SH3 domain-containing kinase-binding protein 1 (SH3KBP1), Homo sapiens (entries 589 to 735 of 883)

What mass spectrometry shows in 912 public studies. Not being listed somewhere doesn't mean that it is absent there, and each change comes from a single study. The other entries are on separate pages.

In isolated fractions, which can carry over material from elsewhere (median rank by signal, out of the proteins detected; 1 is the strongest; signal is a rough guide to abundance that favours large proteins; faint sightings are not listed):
- myotubes, culture medium — no. 620 of 2500 (1 study)
- hippocampus, RIPA buffer extract — no. 810 of 4200 (1 study)
- Jurkat cells, extracellular vesicles — no. 880 of 4600 (1 study)
- cerebral cortex, synaptoneurosomes — no. 1100 of 5400 (1 study)
- fibroblasts, cytosol — no. 1200 of 6100 (1 study)
- HCT116 cells, cytoplasm — no. 770 of 2700 (1 study)
- fibroblasts, cytosol (Homo sapiens with Murine respirovirus) — no. 1200 of 5900 (1 study)
- MDA-MB-231 cells, cytosol — no. 1000 of 4200 (1 study)
- PANC-1 cells, culture medium — no. 840 of 2800 (1 study)
- pancreatic cancer cell lines, culture medium — no. 850 of 2900 (2 studies, 470 to 1200)
- colorectal cancer cell lines, culture medium — no. 1000 of 4100 (1 study)
- pancreatic cancer cell lines, cell surface — no. 960 of 3600 (1 study)
- cancer-associated fibroblasts, culture medium — no. 1100 of 4100 (1 study)
- angular gyrus, sarkosyl-insoluble fraction — no. 1500 of 7500 (1 study)
- hippocampus, lysis buffer extract — no. 1200 of 4300 (1 study)
- lung cancer cell lines, culture medium — no. 1200 of 4100 (1 study)
- 16HBE14o- cells, microvesicles (Homo sapiens with Mycobacteroides abscessus) — no. 1300 of 4500 (1 study)
- LS1034 cells, culture medium — no. 1500 of 5700 (1 study)
- fibroblasts, nucleus (Homo sapiens with Murine respirovirus) — no. 1700 of 6600 (1 study)
- fibroblasts, nucleus — no. 1800 of 6600 (1 study)
- engineered vascular tissue, soluble extract — no. 2000 of 8100 (1 study)

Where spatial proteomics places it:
- cytosol — SGBS adipocytes, SGBS preadipocytes, iPSC-CMs
- nucleus (UniProt gives cytoplasm and cytoskeleton) — U2OS cells

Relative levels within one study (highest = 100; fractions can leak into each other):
- pleura cancer cell lines 100, haematopoietic and lymphoid cancer cell lines 97, skin cancer cell lines 91, thyroid cancer cells 82, down to bone cancer cell lines 23
- haematopoietic and lymphoid cancer cell lines 100, skin cancer cell lines 67, pleura cancer cell lines 63, stomach cancer cell lines 38, down to thyroid cancer cells 23
- HCC1569 cells 100, HCC1954 cells 89, HCC1937 cells 69, BT-549 cells 42, down to MCF7 cells 21
- SUM149PT cells 100, MDA-MB-157 cells 56, HCC1143 cells 38, HCC38 cells 32, down to T47D cells 15
- MDA-MB-231 cells 100, HCC1937 cells 91, BT-549 cells 46, MDA-MB-468 cells 38, down to MDA-MB-453 cells 25
- SCC61 cells 100, JSQ-3 cells 55, SQ20B cells 19
- Kupffer cells 100, hepatic stellate cells 36, liver sinusoidal endothelial cells 33
- foreskin fibroblasts 100, embryoid bodies 21, induced pluripotent stem cells 8
- HT-29 cells 100, RKO cells 7, induced pluripotent stem cells 5
- foreskin fibroblasts 100, embryoid bodies 38, embryonic stem cells 31
- embryoid bodies 100, foreskin fibroblasts 77, embryonic stem cells 29
- ECRF24 cells 100, A-498 cells 18, Caki-2 cells 13, ACHN cells 4
- OCI-AML2 cells 100, SIG-M5 cells 99, MM1 cells 80, MV4-11 cells 77, down to HEL92.1.7 cells 1
- A375 cells 100, SK-MEL-1 cells 83, RPMI-7951 cells 60, SK-MEL-3 cells 47, down to G-361 cells 37
- COG-LL-394h cells 100, COG-LL-356h cells 77, SUP-B15 cells 73, HPB-ALL cells 72, down to MOLT-14 cells 30
- SU.86.86 cells 100, TT cells 50, KYSE-270 cells 6, COR-L24 cells 2
- HUVEC 100, iPSC-derived endothelial cells 51, induced pluripotent stem cells 6
- SK-N-AS cells 100, Jurkat cells 93, CAL-33 cells 68, HEK293T cells 13
- adipocytes 100, white adipose tissue 98, stromal vascular fraction 45
- RPE1 cells 100, HCT116 cells 89, U2OS cells 71, HEK293T cells 17
- SNU-387 cells 100, HLE cells 66, HLF cells 57, SNU-182 cells 32, down to HuH-1 cells 1
- NCI-H1975 cells 100, SK-MEL-2 cells 78, SK-MEL-147 cells 58, Jurkat cells 46, down to MCF7 cells 9
- SW1990 cells 100, PANC-1 cells 58, Panc 10.05 cells 45, AsPC-1 cells 23, down to MIA PaCa-2 cells 3
- GAMG cells 100, U2OS cells 99, Jurkat cells 81, A549 cells 43, down to K562 cells 1
- SNU-387 cells 100, HLE cells 67, HLF cells 58, SNU-182 cells 32, down to HuH-1 cells 1
- NCI-H1975 cells culture medium 100, NCI-H1437 cells culture medium 32, NCI-H23 cells culture medium 10
- GIN8 cells membranes 100, GIN28 cells membranes 38, GIN31 cells membranes 32
- ES-2 cells 100, JHOC-5 cells 67, KURAMOCHI cells 57, CaOV3 cells 52, down to NIH:OVCAR-3 cells 17
- MDA-MB-231 cells mitochondria 100, MCF-12F cells mitochondria 13, T47D cells mitochondria 5
- NOMO-1 cells 100, K562 cells 1, MOLM-16 cells 1
- MDA-MB-231 cells 100, MCF10A cells 17, BT-549 cells 2

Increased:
- human A375 melanoma cells | auranofin vs untreated control | 1.8-fold (n=3)
- extracellular vesicles isolated from human amniotic fluid | term vs second trimester gestation | 3.5-fold (n=6)
- primary B cells isolated from human peripheral blood and cultured | EBV infection (28 days) vs uninfected | 1.4-fold (n=3)
- chromatin fraction of human BLaER1 cells | 24 h after induction vs uninduced, both DMSO vehicle | 2.4-fold (n=3)
- primary normal human bronchial epithelial cells (NHBE) grown in culture | SARS-CoV infection vs mock, both vehicle-treated | 1.8-fold (n=6)
- primary normal human bronchial epithelial cells (NHBE) grown in culture | SARS-CoV-2 infection vs mock, both vehicle-treated | 2.1-fold (n=6)
- human BxPC-3 pancreatic ductal adenocarcinoma cells | RS-35d (20 µM, 24 h) vs DMSO vehicle | 25-fold (n=3)
- human Calu-3 cells | SARS-CoV-2 infection (24 h) vs mock | 2.1-fold (n=3)
- differentiated epithelial cells of human colon organoids grown in vitro vs stem cells of human colon organoids grown in vitro | differentiated cells vs stem cells | 1.5-fold (n=3)
- human CRL-1620 brain cancer cells | Plasmax vs DMEM culture medium | 2.7-fold (n=3)
- human CRL-1620 brain cancer cells | Plasmax vs EMEM culture medium | 1.8-fold (n=3)
- cultured human cells | FBL knockdown vs scrambled control, 96 h | 1.4-fold (n=3)
- adipocytes differentiated in culture from stromal vascular fraction cells of human subcutaneous adipose tissue | rosiglitazone vs solvent control | 1.5-fold (n=7)
- embryoid bodies differentiated from human hi12 iPSCs vs human hi12 induced pluripotent stem cells | embryoid bodies vs iPSCs | 2.4-fold (n=3)
- embryoid bodies differentiated from human HS980 embryonic stem cells vs human HS980 embryonic stem cells | embryoid body differentiation vs undifferentiated stem cells | 3.3-fold (n=3)
- microdissected parenchymal regions of pancreas from pancreatic ductal adenocarcinoma patients | neoplastic parenchyma vs histologically healthy acinar parenchyma | 2.2-fold (n=9)
- human HEK293 cells | ATP5F1B knockout vs wild type | 1.9-fold (n=3)
- human HEK293 cells | SDHA knockout vs control | 1.8-fold (n=3)
- human HEK293T cells | DMAC1 knockout vs wild type | 1.7-fold (n=3)
- human HEK293T cells | NDUFA8 knockout vs wild type | 1.5-fold (n=3)
- human HEK293T cells | NDUFAF4 knockout vs wild type | 1.6-fold (n=3)
- human HEK293T cells | NDUFB3 knockout vs wild type | 1.5-fold (n=3)
- human embryonic stem cell-derived skeletal muscle myotubes (GENEA016 line) differentiated in culture | testosterone, follistatin and myokine cocktail combined vs untreated | 1.8-fold (n=3)
- human embryonic stem cell-derived skeletal muscle myotubes (GENEA016 line) differentiated in culture | follistatin vs untreated | 2.1-fold (n=3)
- human HT29 colorectal cancer cells | PHD2 and GSTP1 double knockout vs control | 1.9-fold (n=3)
- H9 human embryonic stem cells differentiating into induced neurons by NGN2 induction | day 2 vs day 0 of neuronal differentiation | 1.5-fold (n=2)
- H9 human embryonic stem cells differentiating into induced neurons by NGN2 induction | day 4 vs day 0 of neuronal differentiation | 1.5-fold (n=2)
- H9 human embryonic stem cells differentiating into induced neurons by NGN2 induction | day 6 vs day 0 of neuronal differentiation | 1.4-fold (n=2)
- H9 human embryonic stem cells differentiating into induced neurons by NGN2 induction | day 12 vs day 0 of neuronal differentiation | 1.4-fold (n=2)
- human iPSC-derived cells carrying doxycycline-inducible NGN2, cultured feeder-free | day 7 of neuronal induction vs undifferentiated iPSCs | 1.6-fold (n=3)
- human iPSC-derived cells carrying doxycycline-inducible NGN2, cultured feeder-free | day 14 of neuronal induction vs undifferentiated iPSCs | 2.6-fold (n=3)
- infrarenal abdominal aorta tissue from human adults | aneurysm tissue without thrombus vs control aorta | 3.3-fold (n=5)
- human iPSC-derived endothelial cells vs human induced pluripotent stem cells | iPSC-derived endothelial cells (day 21) vs undifferentiated iPSCs | 8.9-fold (n=3)
- human induced pluripotent stem cells differentiated into keratinocytes in culture | day 17 of differentiation vs day 0 | 6.2-fold (n=5)
- human KOLF2.1J iPSCs differentiated into neurons in culture | day 21 of neuronal differentiation vs undifferentiated iPSCs | 2.6-fold (n=5)
- human KOLF2.1J iPSCs differentiated into neurons in culture | day 28 of neuronal differentiation vs undifferentiated iPSCs | 3.3-fold (n=5)
- human Ff-I01 iPSCs differentiated into hepatocyte-like cells in 2D culture | day 21 of differentiation vs day 0 iPSCs | 1.9-fold (n=3)
- human K029A melanoma cells | chronic BRAF-inhibitor resistant vs parental, both DMSO-treated | 2.3-fold (n=3)
- culture medium of human kidney PDGFRβ+ mesenchymal cells | TGF-β1 (72 h) vs untreated | 1.7-fold (n=3)
- liver tissue from patients with hepatocellular carcinoma | hepatocellular carcinoma tumor vs adjacent non-tumor tissue | 1.6-fold (n=124)
- formalin-fixed paraffin-embedded liver tissue from patients with hepatocellular carcinoma | lymphocyte-rich hepatocellular carcinoma vs adjacent normal tissue | 3.2-fold (n=13)
- laser-microdissected cells from FFPE lymph node tissue of a patient with composite lymphoma | classical Hodgkin lymphoma cells vs small lymphocytic lymphoma cells | 2.7-fold (n=4, technical repeats)
- human MCF10A cells | TGF-β1 (10 days) vs untreated | 3-fold (n=2)
- human MCF7 breast cancer cells | long-term estrogen-deprived (LTED) vs parental, both serum-starved and unstimulated | 2.8-fold (n=3)
- human MCF7 breast cancer cells | tamoxifen-resistant (TAMR) vs parental, both serum-starved and unstimulated | 2.1-fold (n=3)
- human MCF7 breast cancer cells | long-term estrogen-deprived (LTED) cells in their own estrogen-free medium vs parental cells in normal medium | 2.3-fold (n=3)
- human MCF7 breast cancer cells | long-term estrogen deprivation vs parental regular medium | 2.9-fold (n=3)
- human MDA-MB-231 triple-negative breast cancer cells | TR-57 (150 nM, 48 h) vs DMSO vehicle | 2.2-fold (n=11)
- human MDA-MB-231 breast cancer cells vs human MCF-10A breast epithelial cells | MDA-MB-231 triple-negative breast cancer cells vs non-tumorigenic MCF-10A cells | 5.7-fold (n=9)
- human MHH-ES-1 Ewing sarcoma cells with doxycycline-inducible EWSR1-FLI1 shRNA | doxycycline-induced EWSR1-FLI1 knockdown vs untreated | 2.8-fold (n=3)
- human MIA PaCa-2 pancreatic cancer cells | hydroxychloroquine vs water control | quantified only in HCQ (n=3)
- human MO3.13 oligodendroglial cell line | PMA (96 h) vs untreated | 2.8-fold (n=3)
- human MO3.13 oligodendroglial cell line | PMA vs untreated | 2.2-fold (n=3)
- formalin-fixed paraffin-embedded pancreas tissue from people | pancreatic ductal adenocarcinoma vs normal | 2.7-fold (n=9)
- pancreatic cells differentiated in vitro from human embryonic stem cell line HUES8 | day 59 duct-like organoids vs day 13 pancreatic progenitors | 1.9-fold (n=3)
- human PC3 prostate cancer cells vs human RWPE-1 benign prostate epithelial cells | PC3 prostate cancer cells vs benign RWPE-1 cells, both in MEM | 6.5-fold (n=3)
- neurons differentiated from human pluripotent stem cells | fragile X syndrome vs control | quantified only in FXS (n=4)
- human SKOV3-IP1 ovarian cancer cells | 500 nM decitabine vs untreated | 1.9-fold (n=3)
- human SW620 colorectal adenocarcinoma cells vs human SW480 colorectal adenocarcinoma cells | SW620 vs SW480 cells | 1.8-fold (n=3)
- intact dorsal forebrain-enriched telencephalic organoids grown from human H9 embryonic stem cells | day 90 vs day 60 | 1.5-fold (n=3)
- extracellular vesicles from human U266 multiple myeloma cells vs extracellular vesicles from human MM.1s multiple myeloma cells | U266 EVs vs MM.1s EVs | 13-fold (n=3)
- human umbilical vein endothelial cells (HUVEC) cultured under flow or static conditions | laminar shear stress vs static | 1.6-fold (n=4)
- human WPMY-1 prostate stromal cells | miR-141 overexpression vs scrambled control | 2.1-fold (n=3)

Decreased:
- human A549 lung carcinoma cells (lysate) | actinomycin D + nutlin-3a vs untreated | 4.3-fold (n=3)
- human ASC/TERT1 adipose-derived mesenchymal stem cells carrying a control shRNA vector | osteogenic induction for 14 days vs growth medium (day 0), control shRNA cells | 1.7-fold (n=3)
- sorted CD14++CD16- classical blood monocytes of adults | ARDS vs healthy control | 2.7-fold (n=4)
- brain organoids derived from human induced pluripotent stem cells | prototypic OROV BeAn infection vs mock | 2.1-fold (n=3)
- human BT-549 breast cancer cells vs human MCF-10A breast epithelial cells | BT-549 triple-negative breast cancer cells vs non-tumorigenic MCF-10A cells | 9.6-fold (n=9)
- human clear cell renal cell carcinoma (ccRCC) cell line cells | STBD1 siRNA knockdown vs control siRNA | 1.7-fold (n=3)
- cultured human cells | STM METTL3 inhibitor vs DMSO | 1.9-fold (n=4)
- human HCC827 lung adenocarcinoma cells | gefitinib-resistant HCC827/GR vs parental HCC827 | 5.2-fold (n=3)
- human HCT116 colorectal cancer cells | CSC-enriched spheroids in serum-free 3D culture vs adherent parental cells in serum-containing medium | 1.8-fold (n=3)
- human HEK293T cells | MG132 vs DMSO in complete medium | 1.6-fold (n=4)
- human HEK293T cells | MG132 vs DMSO in cysteine-free medium | 2.1-fold (n=4)
- human Hs578T breast cancer cells | CD44 siRNA knockdown vs control | 1.5-fold (n=3)
- human HT-1080 cells | PSTK knockout vs wild type | 1.5-fold (n=5)
- day-12 induced neurons derived from human H9 embryonic stem cells | FAM134A/B/C triple knockout vs wild type | 1.4-fold (n=3)
- human induced pluripotent stem cells 201B7 vs human dermal fibroblasts HDF1388 in culture | iPSC 201B7 vs parental dermal fibroblasts | 2.5-fold (n=3)
- laser-microdissected inner epidermis (excluding stratum corneum) of human skin biopsies | lesional psoriasis skin vs healthy control skin | 1.6-fold (n=8)
- decellularized extracellular matrix deposited by iPSC-derived cardiac fibroblasts | pro-fibrotic conditions (no bFGF, higher seeding density) vs control (bFGF) | 4.1-fold (n=3)
- human iPSC-derived cardiomyocytes | day 60 vs day 5 of maturation, cTnC D65A mutant | quantified only in D65A day 5 (n=3)
- human induced pluripotent stem cells differentiated into keratinocytes in culture | passage 0 vs day 17 of differentiation | 8.4-fold (n=5)
- human iPSC-derived (KOLF2.1J) neurons differentiated for 21 days | HSV-1 (MOI 0.1, 5 days) vs mock infection | 2.5-fold (n=3)
- human iPSC-derived (KOLF2.1J) neurons differentiated for 21 days | HSV-1 (MOI 1, 5 days) vs mock infection | 3-fold (n=3)
- human iPSC-derived (KOLF2.1J) neurons differentiated for 21 days | HSV-1 (MOI 5, 5 days) vs mock infection | 2.9-fold (n=3)
- human Ff-I01 iPSCs differentiated into hepatocyte-like cells in 2D culture | day 7 of differentiation vs day 0 iPSCs | 1.8-fold (n=3)
- human Ff-I01 iPSCs differentiated into hepatocyte-like cells in 2D culture | day 9 of differentiation vs day 0 iPSCs | 1.4-fold (n=3)
- human jejunal enteroids derived from adult stem cells | basal-out suspension culture vs Matrigel culture, both in differentiation medium for 6 days | 2.8-fold (n=4)
- human JeKo-1 mantle cell lymphoma cells with CRISPR activation | CTL019 CAR-T cells (3 days) vs no CAR-T cells, non-targeting control | 1.5-fold (n=3)
- immortalized human KM155C25 skeletal muscle satellite cells | differentiation day 2 (48 h) vs proliferating myoblasts (day -1) | 1.4-fold (n=3)
- immortalized human KM155C25 skeletal muscle satellite cells | differentiation day 3 (72 h) vs proliferating myoblasts (day -1) | 1.5-fold (n=3)
- immortalized human KM155C25 skeletal muscle satellite cells | differentiation day 4 (96 h) vs proliferating myoblasts (day -1) | 1.5-fold (n=3)
- monocyte-derived myeloid cells from healthy human blood donors vs monocytes from healthy human blood donors | M1 macrophages vs monocytes | 3.6-fold (n=3)